LGE1 (Transcriptional regulatory protein LGE1), Saccharomyces cerevisiae [Q02796]

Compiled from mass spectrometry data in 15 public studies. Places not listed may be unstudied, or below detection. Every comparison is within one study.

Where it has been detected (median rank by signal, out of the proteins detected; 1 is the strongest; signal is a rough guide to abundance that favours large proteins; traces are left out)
* cultured cells — no. 2200 of 3800 (14 studies, middle half 1800 to 2400)

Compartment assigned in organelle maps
* nucleus — yeast cells

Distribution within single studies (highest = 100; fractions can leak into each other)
* fractions of cultured cells: crude membranes 100, whole 65, carbonate-washed membranes 44, ER membranes, Rtn1 immunoisolation 13
* fractions of cultured cells: 78,000 g pellet 100, cytosol 23, 1,000 g pellet 22, 24,000 g pellet 20, down to 3,000 g pellet 5

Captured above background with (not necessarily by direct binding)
* TurboID-V5-Rts3 vs TurboID-V5-Envy [streptavidin pull-downs from biotin-labelled Saccharomyces cerevisiae cells treated with rapamycin (200 ng/ml, 30 min)]: 3.9x (n=3)
* TurboID-V5-Rts3 vs NLS-TurboID-V5-Envy [streptavidin pull-downs from biotin-labelled Saccharomyces cerevisiae cells treated with rapamycin (200 ng/ml, 30 min)]: 2.7x (n=3)

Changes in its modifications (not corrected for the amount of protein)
* S92 phosphorylation (Q02796): nocodazole mitotic arrest (90 min) vs early S-phase (30 min) after release from G1 [W303 Saccharomyces cerevisiae cells synchronized in G1 with alpha factor and released]: 2.1x higher (n=3)